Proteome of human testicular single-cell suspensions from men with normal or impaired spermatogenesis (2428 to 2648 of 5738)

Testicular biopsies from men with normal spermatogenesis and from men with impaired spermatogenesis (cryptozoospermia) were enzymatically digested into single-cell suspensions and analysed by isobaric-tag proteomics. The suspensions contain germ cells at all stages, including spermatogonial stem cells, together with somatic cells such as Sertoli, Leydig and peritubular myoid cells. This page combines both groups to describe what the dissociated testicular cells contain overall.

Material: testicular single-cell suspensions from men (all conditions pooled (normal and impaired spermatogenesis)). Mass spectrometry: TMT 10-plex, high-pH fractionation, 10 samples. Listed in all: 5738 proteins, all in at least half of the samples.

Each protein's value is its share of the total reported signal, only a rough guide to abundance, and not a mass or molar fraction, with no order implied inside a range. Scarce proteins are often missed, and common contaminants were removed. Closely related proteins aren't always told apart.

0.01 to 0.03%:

| symbol | protein |
| --- | --- |
| ACAP2 | Arf-GAP with coiled-coil, ANK repeat and PH domain-containing protein 2 |
| ACP1 | Low molecular weight phosphotyrosine protein phosphatase |
| ACSS1 | Acetyl-coenzyme A synthetase 2-like, mitochondrial |
| AIMP2 | Aminoacyl tRNA synthase complex-interacting multifunctional protein 2 |
| AIP | AH receptor-interacting protein |
| AKAP11 | A-kinase anchor protein 11 |
| ALG9 | Alpha-1,2-mannosyltransferase ALG9 |
| APOA1 | Apolipoprotein A-I |
| ARHGAP18 | Rho GTPase-activating protein 18 |
| ARL2 | ADP-ribosylation factor-like protein 2 |
| ARL8A | ADP-ribosylation factor-like protein 8A |
| ASNS | Asparagine synthetase [glutamine-hydrolyzing] |
| ATG5 | Autophagy protein 5 |
| ATP1A2 | Sodium/potassium-transporting ATPase subunit alpha-2 |
| ATR | Serine/threonine-protein kinase ATR |
| BBS7 | BBSome complex member BBS7 |
| BRAP | BRCA1-associated protein |
| BTAF1 | TATA-binding protein-associated factor 172 |
| C19orf47 | Uncharacterized protein C19orf47 |
| C2CD5 | C2 domain-containing protein 5 |
| CCDC124 | Coiled-coil domain-containing protein 124 |
| CD81 | CD81 antigen |
| CD9 | CD9 antigen |
| CEBPZ | CCAAT/enhancer-binding protein zeta |
| CERT1 | Ceramide transfer protein |
| CHAC2 | Glutathione-specific gamma-glutamylcyclotransferase 2 |
| CHMP1A | Charged multivesicular body protein 1a |
| CHMP3 | Charged multivesicular body protein 3 |
| CMC2 | COX assembly mitochondrial protein 2 homolog |
| CNOT11 | CCR4-NOT transcription complex subunit 11 |
| CNOT2 | CCR4-NOT transcription complex subunit 2 |
| COIL | Coilin |
| COL6A2 | Collagen alpha-2(VI) chain |
| COPS7A | COP9 signalosome complex subunit 7a |
| CORO1A | Coronin-1A |
| COX7C | Cytochrome c oxidase subunit 7C, mitochondrial |
| CSNK1A1/CSNK1A1L | Casein kinase I isoform alpha |
| CSNK2A2 | Casein kinase II subunit alpha' |
| CSNK2B | Casein kinase II subunit beta |
| CSTF2 | Cleavage stimulation factor subunit 2 |
| CTSZ | Cathepsin Z |
| CWC15 | Spliceosome-associated protein CWC15 homolog |
| CXorf51B/CXorf51A | Uncharacterized protein CXorf51B |
| CYB5B | Cytochrome b5 type B |
| CYGB | Cytoglobin |
| DAW1 | Dynein assembly factor with WD repeat domains 1 |
| DCAKD | Dephospho-CoA kinase domain-containing protein |
| DCPS | m7GpppX diphosphatase |
| DCUN1D5 | DCN1-like protein 5 |
| DDX50 | ATP-dependent RNA helicase DDX50 |
| DDX53 | Probable ATP-dependent RNA helicase DDX53 |
| DNAJC11 | DnaJ homolog subfamily C member 11 |
| DNAJC19 | Mitochondrial import inner membrane translocase subunit TIM14 |
| DOCK1 | Dedicator of cytokinesis protein 1 |
| DRAP1 | Dr1-associated corepressor |
| EIF3M | Eukaryotic translation initiation factor 3 subunit M |
| ERCC2 | General transcription and DNA repair factor IIH helicase subunit XPD |
| ERGIC1 | Endoplasmic reticulum-Golgi intermediate compartment protein 1 |
| ERO1B | ERO1-like protein beta |
| ESYT2 | Extended synaptotagmin-2 |
| FSIP2 | Fibrous sheath-interacting protein 2 |
| GAGE2D/GAGE2B/GAGE13/… | G antigen 2D |
| GALNT3 | Polypeptide N-acetylgalactosaminyltransferase 3 |
| GBA1 | Lysosomal acid glucosylceramidase |
| GDPD1 | Lysophospholipase D GDPD1 |
| GLIPR2 | Golgi-associated plant pathogenesis-related protein 1 |
| GLYR1 | Cytokine-like nuclear factor N-PAC |
| GMPR | GMP reductase 1 |
| GNAS | Guanine nucleotide-binding protein G(s) subunit alpha isoforms XLas |
| GOLGA6B | Golgin subfamily A member 6B |
| GOSR1 | Golgi SNAP receptor complex member 1 |
| GPKOW | G-patch domain and KOW motifs-containing protein |
| HDHD5 | Haloacid dehalogenase-like hydrolase domain-containing 5 |
| HECTD1 | E3 ubiquitin-protein ligase HECTD1 |
| HMGB4 | High mobility group protein B4 |
| HSD17B11 | Estradiol 17-beta-dehydrogenase 11 |
| IFI16 | Gamma-interferon-inducible protein 16 |
| IFT56 | Intraflagellar transport protein 56 |
| IGKC | Immunoglobulin kappa constant |
| KATNA1 | Katanin p60 ATPase-containing subunit A1 |
| KDM3A | Lysine-specific demethylase 3A |
| KIF27 | Kinesin-like protein KIF27 |
| LARP4B | La-related protein 4B |
| LRCH3 | DISP complex protein LRCH3 |
| LRRC37B | Leucine-rich repeat-containing protein 37B |
| LSM14B | Protein LSM14 homolog B |
| MAPDA | N6-Methyl-AMP deaminase |
| MARK2 | Serine/threonine-protein kinase MARK2 |
| MARK3 | MAP/microtubule affinity-regulating kinase 3 |
| ME3 | NADP-dependent malic enzyme, mitochondrial |
| MORC2 | ATPase MORC2 |
| MPC2 | Mitochondrial pyruvate carrier 2 |
| MRTFB | Myocardin-related transcription factor B |
| MTCH1 | Mitochondrial carrier homolog 1 |
| MTCH2 | Mitochondrial carrier homolog 2 |
| MTIF3 | Translation initiation factor IF-3, mitochondrial |
| MYO5A | Unconventional myosin-Va |
| NAPG | Gamma-soluble NSF attachment protein |
| NBPF9/NBPF8 | NBPF family member NBPF9 |
| NCLN | BOS complex subunit NCLN |
| NCSTN | Nicastrin |
| NDUFA7 | NADH dehydrogenase [ubiquinone] 1 alpha subcomplex subunit 7 |
| NDUFB9 | NADH dehydrogenase [ubiquinone] 1 beta subcomplex subunit 9 |
| NENF | Neudesin |
| NF1 | Neurofibromin |
| NFIC | Nuclear factor 1 C-type |
| NFKB1 | Nuclear factor NF-kappa-B p105 subunit |
| NUCKS1 | Nuclear ubiquitous casein and cyclin-dependent kinase substrate 1 |
| NUDT16L1 | Tudor-interacting repair regulator protein |
| NUTF2 | Nuclear transport factor 2 |
| NXF2 | Nuclear RNA export factor 2 |
| OPLAH | 5-oxoprolinase |
| PAFAH1B3 | Platelet-activating factor acetylhydrolase IB subunit alpha1 |
| PAGE5 | P antigen family member 5 |
| PAIP1 | Polyadenylate-binding protein-interacting protein 1 |
| PAM16 | Mitochondrial import inner membrane translocase subunit TIM16 |
| PAPSS2 | Bifunctional 3'-phosphoadenosine 5'-phosphosulfate synthase 2 |
| PAWR | PRKC apoptosis WT1 regulator protein |
| PCCB | Propionyl-CoA carboxylase beta chain, mitochondrial |
| PDE12 | 2',5'-phosphodiesterase 12 |
| PDLIM3 | PDZ and LIM domain protein 3 |
| PIGT | GPI-anchor transamidase component PIGT |
| PIN1 | Peptidyl-prolyl cis-trans isomerase NIMA-interacting 1 |
| PLA2G6 | 85/88 kDa calcium-independent phospholipase A2 |
| PLRG1 | Pleiotropic regulator 1 |
| PLS1 | Plastin-1 |
| POFUT1 | GDP-fucose protein O-fucosyltransferase 1 |
| POGLUT3 | Protein O-glucosyltransferase 3 |
| POLD3 | DNA polymerase delta subunit 3 |
| POLI | DNA polymerase iota |
| PON2 | Serum paraoxonase/arylesterase 2 |
| PPFIA1 | Liprin-alpha-1 |
| PPIE | Peptidyl-prolyl cis-trans isomerase E |
| PPP1CB | Serine/threonine-protein phosphatase PP1-beta catalytic subunit |
| PPP3R1 | Calcineurin subunit B type 1 |
| PPP4R2 | Serine/threonine-protein phosphatase 4 regulatory subunit 2 |
| PPP6C | Serine/threonine-protein phosphatase 6 catalytic subunit |
| PRUNE1 | Exopolyphosphatase PRUNE1 |
| PSMB5 | Proteasome subunit beta type-5 |
| PSME2 | Proteasome activator complex subunit 2 |
| PSME3 | Proteasome activator complex subunit 3 |
| PSMF1 | Proteasome inhibitor PI31 subunit |
| PTGIS | Prostacyclin synthase |
| PXN | Paxillin |
| PYM1 | Partner of Y14 and mago |
| QNG1 | Queuosine 5'-phosphate N-glycosylase/hydrolase |
| RAB4B | Ras-related protein Rab-4B |
| RAB5A | Ras-related protein Rab-5A |
| RALGAPA1 | Ral GTPase-activating protein subunit alpha-1 |
| RBM22 | Pre-mRNA-splicing factor RBM22 |
| RBM28 | RNA-binding protein 28 |
| RDH11 | Retinol dehydrogenase 11 |
| RELCH | RAB11-binding protein RELCH |
| RER1 | Protein RER1 |
| RFC1 | Replication factor C subunit 1 |
| RGPD4 | RanBP2-like and GRIP domain-containing protein 4 |
| RHOA | Transforming protein RhoA |
| RPL10 | Large ribosomal subunit protein uL16 |
| RPL18A | Large ribosomal subunit protein eL20 |
| RPL29 | Large ribosomal subunit protein eL29 |
| RPL36 | Large ribosomal subunit protein eL36 |
| RPRD2 | Regulation of nuclear pre-mRNA domain-containing protein 2 |
| RPS6KA1 | Ribosomal protein S6 kinase alpha-1 |
| RRAGC/RRAGD | Ras-related GTP-binding protein C |
| RRS1 | Ribosome biogenesis regulatory protein homolog |
| RSPH1 | Radial spoke head 1 homolog |
| S100A10 | Protein S100-A10 |
| SAAL1 | Protein SAAL1 |
| SCAF8 | SR-related and CTD-associated factor 8 |
| SCAMP4 | Secretory carrier-associated membrane protein 4 |
| SCRN1 | Secernin-1 |
| SEC24D | Protein transport protein Sec24D |
| SEC61B | Protein transport protein Sec61 subunit beta |
| SGTA | Small glutamine-rich tetratricopeptide repeat-containing protein alpha |
| SIL1 | Nucleotide exchange factor SIL1 |
| SMPD4 | Sphingomyelin phosphodiesterase 4 |
| SORD | Sorbitol dehydrogenase |
| SORT1 | Sortilin |
| SPART | Spartin |
| SPCS2 | Signal peptidase complex subunit 2 |
| SPTBN2 | Spectrin beta chain, non-erythrocytic 2 |
| SRC | Proto-oncogene tyrosine-protein kinase Src |
| SRSF5 | Serine/arginine-rich splicing factor 5 |
| SSR1 | Translocon-associated protein subunit alpha |
| STAMBP | STAM-binding protein |
| STK39 | STE20/SPS1-related proline-alanine-rich protein kinase |
| STXBP1 | Syntaxin-binding protein 1 |
| STXBP3 | Syntaxin-binding protein 3 |
| SUGP1 | SURP and G-patch domain-containing protein 1 |
| SUN2 | SUN domain-containing protein 2 |
| TACC1 | Transforming acidic coiled-coil-containing protein 1 |
| TIMM50 | Mitochondrial import inner membrane translocase subunit TIM50 |
| TMX2 | Thioredoxin-related transmembrane protein 2 |
| TPM3 | Tropomyosin alpha-3 chain |
| TPP1 | Tripeptidyl-peptidase 1 |
| TPTE | Putative tyrosine-protein phosphatase TPTE |
| TRMT10C | tRNA methyltransferase 10 homolog C |
| TRMT5 | tRNA (guanine(37)-N(1))-methyltransferase |
| TSC22D1 | TSC22 domain family protein 1 |
| TSC22D2 | TSC22 domain family protein 2 |
| TST | Thiosulfate sulfurtransferase |
| TTC19 | Tetratricopeptide repeat protein 19, mitochondrial |
| TTC4 | Tetratricopeptide repeat protein 4 |
| TUBB6 | Tubulin beta-6 chain |
| TUBG1/TUBG2 | Tubulin gamma-1 chain |
| TWF1 | Twinfilin-1 |
| TXNDC9 | Thioredoxin domain-containing protein 9 |
| UBE2I | SUMO-conjugating enzyme UBC9 |
| UBXN6 | UBX domain-containing protein 6 |
| USP32 | Ubiquitin carboxyl-terminal hydrolase 32 |
| VPS18 | Vacuolar protein sorting-associated protein 18 homolog |
| VPS28 | Vacuolar protein sorting-associated protein 28 homolog |
| VPS33B | Vacuolar protein sorting-associated protein 33B |
| VPS53 | Vacuolar protein sorting-associated protein 53 homolog |
| WDR37 | WD repeat-containing protein 37 |
| WDR43 | WD repeat-containing protein 43 |
| XAB2 | Pre-mRNA-splicing factor SYF1 |
| XRCC4 | DNA repair protein XRCC4 |
| ZCWPW1 | Zinc finger CW-type PWWP domain protein 1 |
| ZNF622 | Cytoplasmic 60S subunit biogenesis factor ZNF622 |
| ZWILCH | Protein zwilch homolog |